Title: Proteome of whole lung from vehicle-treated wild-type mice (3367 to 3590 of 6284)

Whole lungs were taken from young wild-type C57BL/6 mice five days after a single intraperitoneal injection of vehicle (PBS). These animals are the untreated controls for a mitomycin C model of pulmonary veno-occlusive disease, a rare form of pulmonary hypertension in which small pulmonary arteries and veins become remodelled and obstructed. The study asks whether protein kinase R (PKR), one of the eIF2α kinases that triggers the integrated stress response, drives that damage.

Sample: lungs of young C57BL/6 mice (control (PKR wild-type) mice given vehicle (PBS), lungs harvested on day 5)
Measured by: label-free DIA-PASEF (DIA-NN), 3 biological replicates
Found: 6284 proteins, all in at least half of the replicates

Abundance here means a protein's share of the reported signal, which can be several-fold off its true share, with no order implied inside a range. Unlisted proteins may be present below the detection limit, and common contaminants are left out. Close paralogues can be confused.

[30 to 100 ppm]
Acyl-CoA dehydrogenase family member 11 (Acad11) [Q80XL6]; Acyl-coenzyme A thioesterase 8 (Acot8) [P58137]; Acyl-CoA synthetase short-chain family member 3, mitochondrial (Acss3) [Q14DH7]; Adenylosuccinate synthetase isozyme 2 (Adss2) [P46664]; Arf-GAP with GTPase, ANK repeat and PH domain-containing protein 1 (Agap1) [Q8BXK8]; 1-acyl-sn-glycerol-3-phosphate acyltransferase delta (Agpat4) [Q8K4X7]; Alkyldihydroxyacetonephosphate synthase, peroxisomal (Agps) [Q8C0I1]; Anterior gradient protein 3 (Agr3) [Q8R3W7]; A-kinase anchor protein 10, mitochondrial (Akap10) [O88845]; Alpha-methylacyl-CoA racemase (Amacr) [O09174]; Ankyrin repeat and LEM domain-containing protein 2 (Ankle2) [Q6P1H6]; tRNA endonuclease ANKZF1 (Ankzf1) [Q80UU1]; ADP-ribosylation factor GTPase-activating protein 3 (Arfgap3) [Q9D8S3].
Rho GTPase-activating protein 27 (Arhgap27) [A2AB59]; Rho guanine nucleotide exchange factor 6 (Arhgef6) [Q8K4I3]; Armadillo repeat-containing protein 6 (Armc6) [Q8BNU0]; BH3-interacting domain death agonist (Bid) [P70444]; Ribosome biogenesis protein BOP1 (Bop1) [P97452]; Protein BTG1 (Btg1) [P62325]; Complement component C6 (C6) [E9Q6D8]; Splicing factor Cactin (Cactin) [Q9CS00]; Calmodulin-regulated spectrin-associated protein 2 (Camsap2) [Q8C1B1]; Adenylyl cyclase-associated protein 2 (Cap2) [Q9CYT6]; Caspase-3 (Casp3) [P70677]; Coiled-coil domain-containing protein 68 (Ccdc68) [Q8BVC4]; Vacuolar fusion protein CCZ1 homolog (Ccz1) [Q8C1Y8].
Parafibromin (Cdc73) [Q8JZM7]; CDK5 regulatory subunit-associated protein 3 (Cdk5rap3) [Q99LM2]; Craniofacial development protein 1 (Cfdp1) [O88271]; Complement factor I (Cfi) [Q61129]; Calcium and integrin-binding protein 1 (Cib1) [Q9Z0F4]; CDGSH iron-sulfur domain-containing protein 1 (Cisd1) [Q91WS0]; Chloride channel CLIC-like protein 1 (Clcc1) [Q99LI2]; Chloride intracellular channel protein 6 (Clic6) [Q8BHB9]; Citramalyl-CoA lyase, mitochondrial (Clybl) [Q8R4N0]; COP9 signalosome complex subunit 5 (Cops5) [O35864]; Cysteine-rich secretory protein LCCL domain-containing 2 (Crispld2) [Q8BZQ2]; Peroxisomal carnitine O-octanoyltransferase (Crot) [Q9DC50]; Cleavage stimulation factor subunit 3 (Cstf3) [Q99LI7].
Carboxy-terminal domain RNA polymerase II polypeptide A small phosphatase 1 (Ctdsp1) [P58466]; Cullin-4A (Cul4a) [Q3TCH7]; Copper homeostasis protein cutC homolog (Cutc) [Q9D8X1]; Cytochrome b5 reductase 4 (Cyb5r4) [Q3TDX8]; Cytohesin-1 (Cyth1) [Q9QX11]; Disabled homolog 2 (Dab2) [P98078]; Small ribosomal subunit protein mS29 (Dap3) [Q9ER88]; Phospholipase DDHD1 (Ddhd1) [Q80YA3]; DENN domain-containing protein 5A (Dennd5a) [Q6PAL8]; Decreased expression in renal and prostate cancer protein (Derpc) [P0CG14]; RNA helicase (Dhx16) [G3X8X0]; Dedicator of cytokinesis protein 1 (Dock1) [Q8BUR4]; Dedicator of cytokinesis protein 8 (Dock8) [Q8C147].
Deoxyhypusine hydroxylase (Dohh) [Q99LN9]; Protein DOP1B (Dop1b) [Q3UHQ6]; Ephrin-B2 (Efnb2) [P52800]; Translation initiation factor eIF2B subunit epsilon (Eif2b5) [Q8CHW4]; Zinc phosphodiesterase ELAC protein 2 (Elac2) [Q80Y81]; Elongator complex protein 4 (Elp4) [Q9ER73]; ER membrane protein complex subunit 1 (Emc1) [Q8C7X2]; Echinoderm microtubule-associated protein-like 4 (Eml4) [Q3UMY5]; Ectonucleotide pyrophosphatase/phosphodiesterase family member 5 (Enpp5) [Q9EQG7]; Exocyst complex component 5 (Exoc5) [Q3TPX4]; Exosome complex component RRP45 (Exosc9) [Q9JHI7]; Protein FAM177A1 (Fam177a1) [Q8BR63]; Protein FAM98A (Fam98a) [Q3TJZ6].
F-box only protein 4 (Fbxo4) [Q8CHQ0]; FYVE, RhoGEF and PH domain-containing protein 2 (Fgd2) [Q8BY35]; Peptidyl-prolyl cis-trans isomerase FKBP10 (Fkbp10) [Q61576]; Leucine-rich repeat transmembrane protein FLRT3 (Flrt3) [Q8BGT1]; Formin-binding protein 1 (Fnbp1) [Q80TY0]; FYVE and coiled-coil domain-containing protein 1 (Fyco1) [Q8VDC1]; Vitamin K-dependent gamma-carboxylase (Ggcx) [Q9QYC7]; GRB10-interacting GYF protein 1 (Gigyf1) [Q99MR1]; GRB10-interacting GYF protein 2 (Gigyf2) [Q6Y7W8]; Beta-galactosidase (Glb1) [P23780]; Golgin subfamily A member 1 (Golga1) [Q9CW79]; Golgi-associated PDZ and coiled-coil motif-containing protein (Gopc) [Q8BH60]; Neuronal membrane glycoprotein M6-a (Gpm6a) [P35802].
Glutathione S-transferase Mu 6 (Gstm6) [O35660]; Granzyme A (Gzma) [P11032]; 3-hydroxyanthranilate 3,4-dioxygenase (Haao) [Q78JT3]; E3 ubiquitin-protein ligase HECTD1 (Hectd1) [Q69ZR2]; Hexokinase-2 (Hk2) [O08528]; Heterogeneous nuclear ribonucleoprotein H2 (Hnrnph2) [P70333]; Huntingtin (Htt) [P42859]; Intraflagellar transport protein 88 homolog (Ift88) [Q61371]; Immunoglobulin heavy constant gamma 3 (Ighg3) [A0A1Y7VJN6]; Immunoglobulin kappa chain variable 12-41 (Igkv12-41) [P01635]; Immunity-related GTPase family M protein 3 (Igtp) [Q9DCE9]; Interleukin-6 receptor subunit beta (Il6st) [Q00560]; Interleukin enhancer-binding factor 2 (Ilf2) [Q9CXY6].
Phosphatidylinositol 3,4,5-trisphosphate 5-phosphatase 2 (Inppl1) [Q6P549]; Integrator complex subunit 11 (Ints11) [Q9CWS4]; Integrator complex subunit 13 (IntS13) [Q8QZV7]; Integrator complex subunit 6 (Ints6) [Q6PCM2]; Ras GTPase-activating-like protein IQGAP2 (Iqgap2) [Q3UQ44]; Integrin alpha-V (Itgav) [P43406]; Inosine triphosphate pyrophosphatase (Itpa) [Q9D892]; Junction-mediating and -regulatory protein (Jmy) [Q9QXM1]; Kinesin-like protein KIF3A (Kif3a) [P28741]; Kinesin-like protein KIF3B (Kif3b) [Q61771]; Kelch-like protein 36 (Klhl36) [Q8R124]; LEM domain-containing protein 2 (Lemd2) [Q6DVA0]; Leukemia inhibitory factor receptor (Lifr) [P42703].
VIP36-like protein (Lman2l) [P59481]; Leucyl-cystinyl aminopeptidase (Lnpep) [Q8C129]; Putative RNA-binding protein Luc7-like 1 (Luc7l) [Q9CYI4]; Cell growth-regulating nucleolar protein (Lyar) [Q08288]; Mannosyl-oligosaccharide 1,2-alpha-mannosidase IA (Man1a1) [P45700]; Microtubule-associated protein RP/EB family member 3 (Mapre3) [Q6PER3]; Malonyl-CoA-acyl carrier protein transacylase, mitochondrial (Mcat) [Q8R3F5]; Mitofusin-1 (Mfn1) [Q811U4]; Microsomal glutathione S-transferase 1 (Mgst1) [Q91VS7]; Microphthalmia-associated transcription factor (Mitf) [Q08874]; Large ribosomal subunit protein uL23m (Mrpl23) [O35972]; Large ribosomal subunit protein mL37 (Mrpl37) [Q921S7]; Large ribosomal subunit protein bL9m (Mrpl9) [Q99N94].
Phosphatidylinositol-3,5-bisphosphate 3-phosphatase MTMR3 (Mtmr3) [Q8K296]; Myosin-binding protein H-like (Mybphl) [Q5FW53]; Unconventional myosin-Va (Myo5a) [Q99104]; Neuroblastoma amplified sequence (Nbas) [E9Q411]; NCK-associated protein 5 (Nckap5) [E9QAE1]; NADH dehydrogenase [ubiquinone] 1 alpha subcomplex subunit 8 (Ndufa8) [Q9DCJ5]; NADH dehydrogenase [ubiquinone] 1 alpha subcomplex assembly factor 3 (Ndufaf3) [Q9JKL4]; NADH dehydrogenase [ubiquinone] 1 beta subcomplex subunit 7 (Ndufb7) [Q9CR61]; Neurofilament medium polypeptide (Nefm) [P08553]; Nucleolar protein 56 (Nop56) [Q9D6Z1]; Nucleolar protein 58 (Nop58) [Q6DFW4]; Nuclear receptor-binding protein (Nrbp1) [Q99J45]; NudC domain-containing protein 2 (Nudcd2) [Q9CQ48].
2'-5'-oligoadenylate synthase 2 (Oas2) [E9Q9A9]; Protein OS-9 (Os9) [Q8K2C7]; P2X purinoceptor 4 (P2rx4) [Q9JJX6]; Prolyl 3-hydroxylase 3 (P3h3) [Q8CG70]; Papilin (Papln) [Q9EPX2]; Phosphatase and actin regulator 1 (Phactr1) [Q2M3X8]; Lysine-specific demethylase PHF2 (Phf2) [Q9WTU0]; Peptidyl-prolyl cis-trans isomerase NIMA-interacting 4 (Pin4) [Q9CWW6]; Polycystin-2 (Pkd2) [O35245]; Plakophilin-3 (Pkp3) [Q9QY23]; Putative phospholipase B-like 2 (Plbd2) [Q3TCN2]; Pleckstrin homology domain containing, family A member 5 (Plekha5) [E9Q6H8]; Pleckstrin homology domain-containing family A member 6 (Plekha6) [Q7TQG1].
Podocan (Podn) [Q7TQ62]; DNA polymerase delta catalytic subunit (Pold1) [P52431]; DNA polymerase delta subunit 2 (Pold2) [O35654]; POU domain, class 2, transcription factor 1 (Pou2f1) [P25425]; Peptidyl-prolyl cis-trans isomerase-like 1 (Ppil1) [Q9D0W5]; Protein phosphatase inhibitor 2 (Ppp1r2) [Q9DCL8]; Serine/threonine-protein phosphatase 2A 56 kDa regulatory subunit gamma isoform (Ppp2r5c) [Q60996]; Serine/threonine-protein phosphatase 4 regulatory subunit 1 (Ppp4r1) [Q8K2V1]; Prolyl-tRNA synthetase associated domain-containing protein 1 (Prorsd1) [Q9D820]; Serine/threonine-protein kinase PRP4 homolog (Prp4k) [Q61136]; Pre-mRNA-splicing factor 38B (Prpf38b) [Q80SY5]; Tyrosine-protein phosphatase non-receptor type 2 (Ptpn2) [Q06180]; Pumilio homolog 1 (Pum1) [Q80U78].
Ras-related protein Rab-28 (Rab28) [Q99KL7]; Ras-related protein Rab-3D (Rab3d) [P35276]; UV excision repair protein RAD23 homolog A (Rad23a) [P54726]; Ras-associating and dilute domain-containing protein (Radil) [Q69Z89]; Rap guanine nucleotide exchange factor 2 (Rapgef2) [Q8CHG7]; RNA-binding protein 15 (Rbm15) [Q0VBL3]; RNA-binding protein with multiple splicing 2 (Rbpms2) [Q8VC52]; Calcipressin-1 (Rcan1) [Q9JHG6]; GTP-binding protein Rheb (Rheb) [Q921J2]; Chaperone Ric-8A (Ric8a) [Q3TIR3]; RILP-like protein 1 (Rilpl1) [Q9JJC6]; E3 ubiquitin-protein ligase BRE1B (Rnf40) [Q3U319]; RNA-binding protein Ro60 (RO60) [O08848].
Large ribosomal subunit protein eL28 (Rpl28) [P41105]; Large ribosomal subunit protein eL32 (Rpl32) [P62911]; Small ribosomal subunit protein eS17 (Rps17) [P63276]; SAM and SH3 domain-containing protein 3 (Sash3) [Q8K352]; Syndecan-4 (Sdc4) [O35988]; 45 kDa calcium-binding protein (Sdf4) [Q61112]; Serine hydrolase-like protein (Serhl) [Q9EPB5]; Serine protease inhibitor A3M (Serpina3m) [Q03734]; SEC14 domain and spectrin repeat-containing protein 1 (Sestd1) [Q80UK0]; Histone-lysine N-methyltransferase SETD1B (Setd1b) [Q8CFT2]; Solute carrier family 2, facilitated glucose transporter member 4 (Slc2a4) [P14142]; Cyclic GMP-AMP phosphodiesterase SMPDL3A (Smpdl3a) [P70158]; Smoothelin-like protein 2 (Smtnl2) [Q8CI12].
Synaptosomal-associated protein 47 (Snap47) [Q8R570]; Small nuclear ribonucleoprotein Sm D1 (Snrpd1) [P62315]; Alpha-1-syntrophin (Snta1) [Q61234]; Sorting nexin-33 (Snx33) [Q4VAA7]; Striated muscle-specific serine/threonine-protein kinase (Speg) [Q62407]; Serine palmitoyltransferase 1 (Sptlc1) [O35704]; Serine/arginine-rich splicing factor 5 (Srsf5) [O35326]; Cohesin subunit SA-1 (Stag1) [Q9D3E6]; Double-stranded RNA-binding protein Staufen homolog 1 (Stau1) [Q9Z108]; Serine/threonine-protein kinase 38-like (Stk38l) [Q7TSE6]; Symplekin (Sympk) [Q80X82]; TATA-box binding protein associated factor 4 (Taf4) [E9QAP7]; Transcription initiation factor TFIID subunit 9B (Taf9b/Taf9) [Q6NZA9].
Serine/threonine-protein kinase TAO1 (Taok1) [Q5F2E8]; Threonine--tRNA ligase, mitochondrial (Tars2) [Q3UQ84]; Deoxyribonuclease TATDN1 (Tatdn1) [Q6P8M1]; TBC1 domain family member 15 (Tbc1d15) [Q9CXF4]; TBC1 domain family member 2B (Tbc1d2b) [Q3U0J8]; FAST kinase domain-containing protein 4 (Tbrg4) [Q91YM4]; L-threonine aldolase (Tha1) [Q6XPS7]; Thioredoxin-related transmembrane protein 1 (Tmx1) [Q8VBT0]; Tumor necrosis factor alpha-induced protein 8-like protein 2 (Tnfaip8l2) [Q9D8Y7]; EKC/KEOPS complex subunit Tprkb (Tprkb) [Q8QZZ7]; TSC22 domain family protein 4 (Tsc22d4) [Q9EQN3]; Elongation factor Ts, mitochondrial (Tsfm) [Q9CZR8]; Tetratricopeptide repeat protein 39B (Ttc39b) [Q8BYY4].
Tubby-related protein 3 (Tulp3) [O88413]; Ubiquitin-like modifier-activating enzyme 7 (Uba7) [Q9DBK7]; UBX domain-containing protein 4 (Ubxn4) [Q8VCH8]; Ubiquitin carboxyl-terminal hydrolase isozyme L5 (Uchl5) [Q9WUP7]; Uracil phosphoribosyltransferase homolog (Uprt) [B1AVZ0]; Cytochrome b-c1 complex subunit 6, mitochondrial (Uqcrh) [P99028]; Vasorin (Vasn) [Q9CZT5]; Vacuolar protein sorting-associated protein 11 homolog (Vps11) [Q91W86]; Visinin-like protein 1 (Vsnl1) [P62761]; Winged helix repair factor 1 (Whr1) [Q9JHN8]; WAS/WASL-interacting protein family member 1 (Wipf1) [Q8K1I7]; WAS/WASL-interacting protein family member 2 (Wipf2) [Q6PEV3]; Protein WWC2 (Wwc2) [Q6NXJ0].
Tyrosine--tRNA ligase, mitochondrial (Yars2) [Q8BYL4]; YLP motif-containing protein 1 (Ylpm1) [Q9R0I7]; Zinc finger X-chromosomal protein (Zfx) [P17012].